**Proteins from interferon-treated HBV-replicating human HepG2H1.3 cells captured by a uracil-containing single-stranded DNA oligomer (034) versus beads alone**

Lysate of HepG2H1.3 cells was incubated with a biotinylated 24-nucleotide DNA oligomer bound to StrepTactin beads, and the captured proteins were compared with those bound by empty beads. HepG2H1.3 is a human hepatoblastoma line that replicates hepatitis B virus from an integrated genome. The cells had been DMSO-differentiated and treated with interferon. In this oligomer four cytosines are replaced by uracils, which mimics DNA deaminated by APOBEC3 enzymes.

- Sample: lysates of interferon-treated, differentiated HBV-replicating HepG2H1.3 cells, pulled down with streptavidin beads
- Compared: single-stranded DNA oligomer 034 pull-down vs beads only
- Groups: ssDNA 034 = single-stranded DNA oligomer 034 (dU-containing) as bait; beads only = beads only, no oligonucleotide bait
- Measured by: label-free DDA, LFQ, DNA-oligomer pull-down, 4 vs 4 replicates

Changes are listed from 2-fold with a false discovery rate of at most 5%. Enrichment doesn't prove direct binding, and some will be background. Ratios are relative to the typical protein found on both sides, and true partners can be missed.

Of 652 proteins compared, 96 were enriched.

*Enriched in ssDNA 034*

| Gene name | Factor | Consistent replicates |
| --- | --- | --- |
| SSBP1 | 1500x | 4/4 |
| SUB1 | 1100x | 4/4 |
| MSI2 | 810x | 4/4 |
| PURB | 370x | 4/4 |
| RPA1 | 330x | 4/4 |
| HNRNPD | 330x | 4/4 |
| NCL | 290x | 4/4 |
| PURA | 270x | 4/4 |
| RPA3 | 250x | 4/4 |
| HNRNPM | 180x | 4/4 |
| CIRBP | 130x | 4/4 |
| MTREX | 120x | 4/4 |
| HNRNPA1/HNRNPA1L2 | 110x | 4/4 |
| NONO | 41x | 4/4 |
| SRP9 | 33x | 4/4 |
| POLG2 | 31x | 4/4 |
| SFPQ | 28x | 4/4 |
| UPF1 | 26x | 4/4 |
| HNRNPA3 | 22x | 4/4 |
| TARDBP | 21x | 4/4 |
| SRP14 | 19x | 4/4 |
| TIMM13 | 18x | 4/4 |
| HNRNPA2B1 | 18x | 4/4 |
| HMCES | 15x | 4/4 |
| PMPCB | 15x | 4/4 |
| SRSF2 | 15x | 4/4 |
| FUS | 13x | 4/4 |
| ELAVL1 | 11x | 4/4 |
| MGME1 | 10x | 4/4 |
| TAF15 | 8.8x | 4/4 |
| PEG10 | 8.6x | 4/4 |
| TOP3A | 7.8x | 4/4 |
| HNRNPLL | 7.4x | 4/4 |
| PSME4 | 7.2x | 4/4 |
| KHDRBS1 | 6.9x | 4/4 |
| RBM14 | 6.7x | 4/4 |
| SNRNP200 | 6.5x | 4/4 |
| RBM42 | 6.5x | 4/4 |
| ABCF1 | 6.4x | 4/4 |
| SUCLG1 | 6.2x | 4/4 |
| HLTF | 6x | 4/4 |
| CSTF2T | 5.3x | 4/4 |
| SRSF3 | 5.2x | 4/4 |
| RMI1 | 4.4x | 4/4 |
| THRAP3 | 4.4x | 4/4 |
| CSNK2B | 4x | 4/4 |
| DDX3X | 3.5x | 4/4 |
| PTBP1 | 3.1x | 4/4 |
| SRSF6/SRSF4 | 3x | 4/4 |
| CSNK2A1/CSNK2A3 | 3x | 4/4 |
| TFAM | 2.8x | 4/4 |
| ISG20 | 2.7x | 4/4 |
| PARP1 | 2.6x | 4/4 |
| PECR | 2.6x | 4/4 |
| BCLAF1 | 2.5x | 4/4 |
| U2AF1 | 2.4x | 4/4 |
| FN3KRP | 2.4x | 4/4 |
| AMPD2 | 2.3x | 4/4 |
| MOV10 | 2.3x | 4/4 |
| IGF2BP3 | 2.3x | 4/4 |
| MATR3 | 2.3x | 4/4 |
| PLOD1 | 2.3x | 4/4 |
| HNRNPH1 | 2.3x | 4/4 |
| HNRNPC | 2.3x | 4/4 |
| HSPA1A/HSPA1B | 2.3x | 4/4 |
| IMPDH2 | 2.2x | 4/4 |
| RBM15 | 2.2x | 4/4 |
| HNRNPA0 | 2.2x | 4/4 |
| PNKD | 2.2x | 4/4 |
| DDX17 | 2.1x | 4/4 |
| RPL31 | 2.1x | 4/4 |
| RPL5 | 2.1x | 4/4 |
| CRKL | 2x | 4/4 |

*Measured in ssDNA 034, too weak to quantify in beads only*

| Gene name | Replicates detected |
| --- | --- |
| RBMS1 | 4/4 |
| LIN28B | 4/4 |
| RBM3 | 4/4 |
| CNBP | 4/4 |
| DAZAP1 | 4/4 |
| CELF1 | 4/4 |
| EPB41 | 4/4 |
| RBM4B | 4/4 |
| KHSRP | 4/4 |
| YBX3 | 4/4 |
| ZC3HAV1 | 4/4 |
| NEIL2 | 4/4 |
| RECQL | 4/4 |
| PRMT1 | 4/4 |
| CSDE1 | 4/4 |
| ZCCHC3 | 4/4 |
| NANS | 4/4 |
| EPB41L3 | 4/4 |
| STN1 | 4/4 |
| YTHDF2 | 4/4 |
| RBM38/RBM24 | 4/4 |
| APOBEC3C | 4/4 |
| RNASEH1 | 4/4 |

Single-stranded DNA binders dominate the list, including SSBP1, RPA, PUR-alpha and PUR-beta, together with hnRNP proteins. The DNA glycosylase NEIL2 and the abasic-site protein HMCES, both linked to repair of damaged bases, are among the enriched proteins. NEIL2 was detected only with the oligomer.